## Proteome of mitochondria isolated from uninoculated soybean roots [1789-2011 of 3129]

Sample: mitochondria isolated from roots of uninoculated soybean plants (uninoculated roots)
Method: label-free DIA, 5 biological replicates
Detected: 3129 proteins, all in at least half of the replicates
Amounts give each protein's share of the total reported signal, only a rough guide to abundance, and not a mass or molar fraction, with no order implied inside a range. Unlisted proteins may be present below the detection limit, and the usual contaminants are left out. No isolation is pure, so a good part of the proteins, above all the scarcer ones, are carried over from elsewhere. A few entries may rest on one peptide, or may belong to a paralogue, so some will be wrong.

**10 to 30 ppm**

| gene | protein | organism |
| --- | --- | --- |
| 5FCL | 5-formyltetrahydrofolate cyclo-ligase, mitochondrial | Arabidopsis thaliana |
| ABCB1 | ABC transporter B family member 1 | Arabidopsis thaliana |
| ABCB21 | ABC transporter B family member 21 | Arabidopsis thaliana |
| ACER | Alkaline ceramidase | Arabidopsis thaliana |
| ACS12 | Probable aminotransferase ACS12 | Arabidopsis thaliana |
| ADHIII | Alcohol dehydrogenase class-3 | Oryza sativa |
| AGPS1 | Glucose-1-phosphate adenylyltransferase large subunit, chloroplastic/amyloplastic | Beta vulgaris |
| AHL10 | AT-hook motif nuclear-localized protein 10 | Arabidopsis thaliana |
| AHL20 | AT-hook motif nuclear-localized protein 20 | Arabidopsis thaliana |
| ALG9 | Alpha-1,2-mannosyltransferase ALG9 | Arabidopsis thaliana |
| APM1 | Aminopeptidase M1 | Arabidopsis thaliana |
| APUM5 | Pumilio homolog 5 | Arabidopsis thaliana |
| ARL8C | ADP-ribosylation factor-like protein 8c | Arabidopsis thaliana |
| ARP | DNA-(apurinic or apyrimidinic site) endonuclease, chloroplastic | Arabidopsis thaliana |
| At1g12700 | Putative pentatricopeptide repeat-containing protein At1g12700, mitochondrial | Arabidopsis thaliana |
| At1g48650 | DExH-box ATP-dependent RNA helicase DExH3 | Arabidopsis thaliana |
| At1g60970 | Coatomer subunit zeta-1 | Arabidopsis thaliana |
| At1g71210 | Pentatricopeptide repeat-containing protein At1g71210, mitochondrial | Arabidopsis thaliana |
| At1g74260 | Probable phosphoribosylformylglycinamidine synthase, chloroplastic/mitochondrial | Arabidopsis thaliana |
| At1g78140 | Uncharacterized methyltransferase At1g78140, chloroplastic | Arabidopsis thaliana |
| At2g16710 | Iron-sulfur assembly protein IscA-like 1, mitochondrial | Arabidopsis thaliana |
| At2g19130 | G-type lectin S-receptor-like serine/threonine-protein kinase At2g19130 | Arabidopsis thaliana |
| At2g38610 | KH domain-containing protein At2g38610 | Arabidopsis thaliana |
| At2g41970 | Probable protein kinase At2g41970 | Arabidopsis thaliana |
| At2g44050 | 6,7-dimethyl-8-ribityllumazine synthase, chloroplastic | Arabidopsis thaliana |
| At3g15360 | Thioredoxin M4, chloroplastic | Arabidopsis thaliana |
| At3g15890 | PTI1-like tyrosine-protein kinase At3g15890 | Arabidopsis thaliana |
| At3g49725 | GTP-binding protein At3g49725, chloroplastic | Arabidopsis thaliana |
| At3g61520 | Pentatricopeptide repeat-containing protein At3g61520, mitochondrial | Arabidopsis thaliana |
| At4g00750 | Probable methyltransferase PMT15 | Arabidopsis thaliana |
| At4g18375 | KH domain-containing protein At4g18375 | Arabidopsis thaliana |
| At4g18820 | Protein STICHEL-like 3 | Arabidopsis thaliana |
| At4g20840 | Berberine bridge enzyme-like 21 | Arabidopsis thaliana |
| At4g27190 | Disease resistance protein At4g27190 | Arabidopsis thaliana |
| At5g06830 | CDK5RAP3 protein homolog | Arabidopsis thaliana |
| At5g17010 | D-xylose-proton symporter-like 2 | Arabidopsis thaliana |
| At5g48380 | Probably inactive leucine-rich repeat receptor-like protein kinase At5g48380 | Arabidopsis thaliana |
| At5g56450 | Probable ADP,ATP carrier protein At5g56450 | Arabidopsis thaliana |
| At5g64500 | Probable sphingolipid transporter spinster homolog 2 | Arabidopsis thaliana |
| ATI1 | ATG8-interacting protein 1 | Arabidopsis thaliana |
| ATOBGM | Probable GTP-binding protein OBGM, mitochondrial | Arabidopsis thaliana |
| B''DELTA | Probable serine/threonine protein phosphatase 2A regulatory subunit B''delta | Arabidopsis thaliana |
| BAC1 | Mitochondrial arginine transporter BAC1 | Arabidopsis thaliana |
| BAC2 | Mitochondrial arginine transporter BAC2 | Arabidopsis thaliana |
| BCAT2 | Branched-chain amino acid aminotransferase 2, chloroplastic | Humulus lupulus |
| BGAL5 | Beta-galactosidase 5 | Arabidopsis thaliana |
| BIG2 | Brefeldin A-inhibited guanine nucleotide-exchange protein 2 | Arabidopsis thaliana |
| BLUS1 | Serine/threonine-protein kinase BLUS1 | Arabidopsis thaliana |
| BRR2A | DExH-box ATP-dependent RNA helicase DExH12 | Arabidopsis thaliana |
| BRR2C | DExH-box ATP-dependent RNA helicase DExH14 | Arabidopsis thaliana |
| BTR1 | Protein BTR1 | Arabidopsis thaliana |
| BXL7 | Probable beta-D-xylosidase 7 | Arabidopsis thaliana |
| C6T1Z6 | CASP-like protein 4D1 | Glycine max |
| CAD1 | MACPF domain-containing protein CAD1 | Arabidopsis thaliana |
| CALS12 | Callose synthase 12 | Arabidopsis thaliana |
| CATHB2 | Cathepsin B-like protease 2 | Arabidopsis thaliana |
| CCR4-4 | Carbon catabolite repressor protein 4 homolog 4 | Arabidopsis thaliana |
| CFIS2 | Pre-mRNA cleavage factor Im 25 kDa subunit 2 | Arabidopsis thaliana |
| CKL1 | Casein kinase 1-like protein 1 | Arabidopsis thaliana |
| CLO | 110 kDa U5 small nuclear ribonucleoprotein component CLO | Arabidopsis thaliana |
| CLPR4 | ATP-dependent Clp protease proteolytic subunit-related protein 4, chloroplastic | Arabidopsis thaliana |
| CLPT1 | ATP-dependent Clp protease ATP-binding subunit CLPT1, chloroplastic | Arabidopsis thaliana |
| CML11 | Calmodulin-like protein 11 | Arabidopsis thaliana |
| COX15 | Heme A synthase COX15 | Arabidopsis thaliana |
| CPK10 | Calcium-dependent protein kinase 10 | Arabidopsis thaliana |
| CPK19 | Calcium-dependent protein kinase 19 | Oryza sativa |
| CPK32 | Calcium-dependent protein kinase 32 | Arabidopsis thaliana |
| CPK6 | Calcium-dependent protein kinase 6 | Arabidopsis thaliana |
| CRK4 | CDPK-related kinase 4 | Arabidopsis thaliana |
| CRPK1 | Cold-responsive protein kinase 1 | Arabidopsis thaliana |
| CXE18 | Probable carboxylesterase 18 | Arabidopsis thaliana |
| CYP704C1 | Cytochrome P450 704C1 | Pinus taeda |
| CYP75B2 | Flavonoid 3'-monooxygenase | Petunia hybrida |
| CYP95 | Peptidyl-prolyl cis-trans isomerase CYP95 | Arabidopsis thaliana |
| DCP5 | Protein decapping 5 | Arabidopsis thaliana |
| DIT2-1 | Dicarboxylate transporter 2.1, chloroplastic | Arabidopsis thaliana |
| DSP4 | Phosphoglucan phosphatase DSP4, amyloplastic | Castanea sativa |
| ENT3 | Equilibrative nucleotide transporter 3 | Arabidopsis thaliana |
| EPSIN1 | Clathrin interactor EPSIN 1 | Arabidopsis thaliana |
| FA18 | 13S globulin seed storage protein 2 | Fagopyrum esculentum |
| FEN1 | Flap endonuclease 1 | Glycine max |
| FIS1A | Mitochondrial fission 1 protein A | Arabidopsis thaliana |
| FLK | Flowering locus K homology domain | Arabidopsis thaliana |
| FRL4A | FRIGIDA-like protein 4a | Arabidopsis thaliana |
| FTSHI4 | Probable inactive ATP-dependent zinc metalloprotease FTSHI 4, chloroplastic | Arabidopsis thaliana |
| GAUT1 | Polygalacturonate 4-alpha-galacturonosyltransferase | Arabidopsis thaliana |
| GCS1 | Mannosyl-oligosaccharide glucosidase GCS1 | Arabidopsis thaliana |
| GLOX1 | Aldehyde oxidase GLOX1 | Arabidopsis thaliana |
| GME-1 | GDP-mannose 3,5-epimerase 1 | Oryza sativa |
| GRF12 | 14-3-3-like protein GF14 iota | Arabidopsis thaliana |
| HEMH | Ferrochelatase-2, chloroplastic | Cucumis sativus |
| HEN4 | KH domain-containing protein HEN4 | Arabidopsis thaliana |
| HEV1 | Pro-hevein | Hevea brasiliensis |
| HIPL1 | HIPL1 protein | Arabidopsis thaliana |
| HO1 | Heme oxygenase 1, chloroplastic | Arabidopsis thaliana |
| HSD1 | 11-beta-hydroxysteroid dehydrogenase 1A | Arabidopsis thaliana |
| HSP23.9 | Heat shock 22 kDa protein, mitochondrial | Glycine max |
| IBI1 | Aspartate--tRNA ligase 2, cytoplasmic | Arabidopsis thaliana |
| KAS2 | 3-oxoacyl-[acyl-carrier-protein] synthase II, chloroplastic | Arabidopsis thaliana |
| KDSA | 2-dehydro-3-deoxyphosphooctonate aldolase | Pisum sativum |
| LAC11 | Laccase-11 | Arabidopsis thaliana |
| LON2 | Lon protease homolog 2, peroxisomal | Arabidopsis thaliana |
| LOX1.3 | Seed linoleate 9S-lipoxygenase-3 | Glycine max |
| LPP2 | Lipid phosphate phosphatase 2 | Arabidopsis thaliana |
| LPR2 | Multicopper oxidase LPR2 | Arabidopsis thaliana |
| LPXD2 | Probable UDP-3-O-acylglucosamine N-acyltransferase 2, mitochondrial | Arabidopsis thaliana |
| LRK10L-1.2 | LEAF RUST 10 DISEASE-RESISTANCE LOCUS RECEPTOR-LIKE PROTEIN KINASE-like 1.2 | Arabidopsis thaliana |
| LUL4 | Probable E3 ubiquitin-protein ligase LUL4 | Arabidopsis thaliana |
| MAF1 | MFP1 attachment factor 1 | Solanum lycopersicum |
| MEMB11 | Membrin-11 | Arabidopsis thaliana |
| MGD A | Probable monogalactosyldiacylglycerol synthase, chloroplastic | Glycine max |
| MICU | Calcium uptake protein, mitochondrial | Arabidopsis thaliana |
| MKK4 | Mitogen-activated protein kinase kinase 4 | Arabidopsis thaliana |
| MSI4 | WD-40 repeat-containing protein MSI4 | Arabidopsis thaliana |
| MT-CYB | Cytochrome b | Vicia faba |
| MTERF18 | Transcription termination factor MTEF18, mitochondrial | Arabidopsis thaliana |
| MTN1 | 5'-methylthioadenosine nucleosidase | Arabidopsis thaliana |
| MTPC1 | Metal tolerance protein C1 | Arabidopsis thaliana |
| NCL | Sodium/calcium exchanger NCL | Arabidopsis thaliana |
| NHL13 | NDR1/HIN1-like protein 13 | Arabidopsis thaliana |
| NOP5-2 | Probable nucleolar protein 5-2 | Arabidopsis thaliana |
| NRPB3 | DNA-directed RNA polymerases II, IV and V subunit 3 | Arabidopsis thaliana |
| NSP5 | Thiohydroximate-O-sulfate sulfur/sulfate-lyase (nitrile-forming) NSP5 | Arabidopsis thaliana |
| NTF2B | Nuclear transport factor 2B | Arabidopsis thaliana |
| NUP98A | Nuclear pore complex protein NUP98A | Arabidopsis thaliana |
| O24296 | Phospholipid hydroperoxide glutathione peroxidase, chloroplastic | Pisum sativum |
| Os02g0194200 | Zinc finger CCCH domain-containing protein 14 | Oryza sativa |
| Os03g0417800 | Protein SPIRAL1-like 1 | Oryza sativa |
| Os04g0338000 | Probable aldo-keto reductase 2 | Oryza sativa |
| Os08g0192900 | Nucleolin 1 | Oryza sativa |
| Os10g0478200 | Malate dehydrogenase, cytoplasmic | Oryza sativa |
| OTU4 | OVARIAN TUMOR DOMAIN-containing deubiquitinating enzyme 4 | Arabidopsis thaliana |
| OVA3 | Glutamate--tRNA ligase, chloroplastic/mitochondrial | Arabidopsis thaliana |
| P10495 | Glycine-rich cell wall structural protein 1.0 | Phaseolus vulgaris |
| P25804 | Cysteine proteinase 15A | Pisum sativum |
| P27397 | 18.0 kDa class I heat shock protein | Daucus carota |
| P41382 | Eukaryotic initiation factor 4A-10 | Nicotiana tabacum |
| P49098 | Cytochrome b5 | Nicotiana tabacum |
| P85200 | 26S proteasome regulatory subunit 6B homolog | Helianthus annuus |
| PAE12 | Pectin acetylesterase 12 | Arabidopsis thaliana |
| PCMP-E91 | Pentatricopeptide repeat-containing protein At3g16610 | Arabidopsis thaliana |
| PCR8 | Protein PLANT CADMIUM RESISTANCE 8 | Arabidopsis thaliana |
| PER45 | Peroxidase 45 | Arabidopsis thaliana |
| PER53 | Peroxidase 53 | Arabidopsis thaliana |
| PER64 | Peroxidase 64 | Arabidopsis thaliana |
| PER66 | Peroxidase 66 | Arabidopsis thaliana |
| PGPS1 | CDP-diacylglycerol--glycerol-3-phosphate 3-phosphatidyltransferase 1, chloroplastic/mitochondrial | Arabidopsis thaliana |
| PH1 | Pleckstrin homology domain-containing protein 1 | Arabidopsis thaliana |
| PIS2 | Probable CDP-diacylglycerol--inositol 3-phosphatidyltransferase 2 | Arabidopsis thaliana |
| PMA1 | Plasma membrane ATPase 1 | Nicotiana plumbaginifolia |
| PMAT1 | Phenolic glucoside malonyltransferase 1 | Arabidopsis thaliana |
| PME20 | Probable pectinesterase/pectinesterase inhibitor 20 | Arabidopsis thaliana |
| POPTRDRAFT_746969 | Arginine biosynthesis bifunctional protein ArgJ, chloroplastic | Populus trichocarpa |
| POPTR_0001s40980g | Probable bifunctional methylthioribulose-1-phosphate dehydratase/enolase-phosphatase E1 | Populus trichocarpa |
| PP5 | Serine/threonine-protein phosphatase 5 | Solanum lycopersicum |
| PPR40 | Putative pentatricopeptide repeat-containing protein At3g16890, mitochondrial | Arabidopsis thaliana |
| PRA1B4 | PRA1 family protein B4 | Arabidopsis thaliana |
| PRS5 | Ribose-phosphate pyrophosphokinase 5, chloroplastic | Arabidopsis thaliana |
| PRXIIB | Peroxiredoxin-2B | Arabidopsis thaliana |
| PUR7 | Phosphoribosylaminoimidazole-succinocarboxamide synthase, chloroplastic | Vigna aconitifolia |
| Q03460 | Glutamate synthase [NADH], amyloplastic | Medicago sativa |
| Q39779 | Acyl-CoA-binding protein | Gossypium hirsutum |
| Q42919 | Glucose-6-phosphate 1-dehydrogenase, cytoplasmic isoform | Medicago sativa |
| Q43117 | Pyruvate kinase isozyme A, chloroplastic | Ricinus communis |
| Q43839 | Glucose-6-phosphate 1-dehydrogenase, chloroplastic | Solanum tuberosum |
| Q9AYU1 | Quinone-oxidoreductase QR1, chloroplastic | Triphysaria versicolor |
| Q9M7R0 | Calcium-binding allergen Ole e 8 | Olea europaea |
| RAC1 | Rac-like GTP-binding protein RAC1 | Lotus japonicus |
| RAD52-2 | DNA repair RAD52-like protein 2, chloroplastic | Arabidopsis thaliana |
| RAPTOR1 | Regulatory-associated protein of TOR 1 | Arabidopsis thaliana |
| RBP1 | RNA-binding protein 1 | Medicago truncatula |
| RBP47 | Polyadenylate-binding protein RBP47 | Nicotiana plumbaginifolia |
| RPD1 | Protein ROOT PRIMORDIUM DEFECTIVE 1 | Arabidopsis thaliana |
| RPL12 | Large ribosomal subunit protein bL12c | Nicotiana tabacum |
| rpl24 | Large ribosomal subunit protein uL24c | Rhodomonas salina |
| RPN6 | 26S proteasome non-ATPase regulatory subunit 11 homolog | Arabidopsis thaliana |
| RPPL1 | Putative disease resistance RPP13-like protein 1 | Arabidopsis thaliana |
| RPS17 | Small ribosomal subunit protein eS17 | Solanum lycopersicum |
| RPT4A | 26S proteasome regulatory subunit 10B homolog A | Arabidopsis thaliana |
| RTNLB8 | Reticulon-like protein B8 | Arabidopsis thaliana |
| S-RBP11 | Small RNA-binding protein 11, chloroplastic | Arabidopsis thaliana |
| SAC3A | SAC3 family protein A | Arabidopsis thaliana |
| SAD2 | Importin beta-like SAD2 | Arabidopsis thaliana |
| SAMS | S-adenosylmethionine synthase | Phaseolus lunatus |
| SCPL18 | Serine carboxypeptidase-like 18 | Arabidopsis thaliana |
| SCPL24 | Serine carboxypeptidase 24 | Arabidopsis thaliana |
| SD18 | Receptor-like serine/threonine-protein kinase SD1-8 | Arabidopsis thaliana |
| SEC24C | Protein transport protein SEC24 C | Arabidopsis thaliana |
| SecA | Protein translocase subunit SecA, chloroplastic | Pisum sativum |
| SFC1 | Mitochondrial succinate-fumarate transporter 1 | Arabidopsis thaliana |
| SMC3 | Structural maintenance of chromosomes protein 3 | Arabidopsis thaliana |
| SODCC.2 | Superoxide dismutase [Cu-Zn] 2 | Mesembryanthemum crystallinum |
| SOX | Sulfite oxidase | Arabidopsis thaliana |
| SPDSYN1 | Spermidine synthase 1 | Pisum sativum |
| SRP | Stress-related protein | Phaseolus vulgaris |
| SYCO | Cysteine--tRNA ligase, chloroplastic/mitochondrial | Arabidopsis thaliana |
| SYP121 | Syntaxin-121 | Arabidopsis thaliana |
| TCP7 | Transcription factor TCP7 | Arabidopsis thaliana |
| TDX | TPR repeat-containing thioredoxin TDX | Arabidopsis thaliana |
| TGD1 | Protein TRIGALACTOSYLDIACYLGLYCEROL 1, chloroplastic | Arabidopsis thaliana |
| TGD4 | Protein TRIGALACTOSYLDIACYLGLYCEROL 4, chloroplastic | Arabidopsis thaliana |
| TH2 | Bifunctional TH2 protein, mitochondrial | Arabidopsis thaliana |
| TIF3D1 | Eukaryotic translation initiation factor 3 subunit D | Arabidopsis thaliana |
| TIF3E1 | Eukaryotic translation initiation factor 3 subunit E | Arabidopsis thaliana |
| TLP40 | Peptidyl-prolyl cis-trans isomerase, chloroplastic | Spinacia oleracea |
| TOGT1 | Scopoletin glucosyltransferase | Nicotiana tabacum |
| TOR | Serine/threonine-protein kinase TOR | Arabidopsis thaliana |
| TRS130 | Trafficking protein particle complex II-specific subunit 130 homolog | Arabidopsis thaliana |
| TRZ4 | tRNAse Z TRZ4, mitochondrial | Arabidopsis thaliana |
| TSB | Tryptophan synthase beta chain 2, chloroplastic | Camptotheca acuminata |
| UBA1 | Ubiquitin-activating enzyme E1 1 | Arabidopsis thaliana |
| UBA2A | UBP1-associated protein 2A | Arabidopsis thaliana |
| UBC36 | Ubiquitin-conjugating enzyme E2 36 | Arabidopsis thaliana |
| UKL1 | Uridine/cytidine kinase UKL1, chloroplastic | Arabidopsis thaliana |
| UPF2 | Regulator of nonsense transcripts UPF2 | Arabidopsis thaliana |
| VAMP711 | Vesicle-associated membrane protein 711 | Arabidopsis thaliana |
| VIPP1 | Membrane-associated protein VIPP1, chloroplastic | Pisum sativum |
| VIT_19s0014g03930 | tRNA (guanine(37)-N(1))-methyltransferase 1 | Vitis vinifera |
| VPS26A | Vacuolar protein sorting-associated protein 26A | Arabidopsis thaliana |
| VSR1 | Vacuolar-sorting receptor 1 | Arabidopsis thaliana |
| ycf2 | Protein Ycf2 | Oenothera picensis |
| YchF1 | Obg-like ATPase 1 | Arabidopsis thaliana |
| ZEU1 | Thymidylate kinase | Arabidopsis thaliana |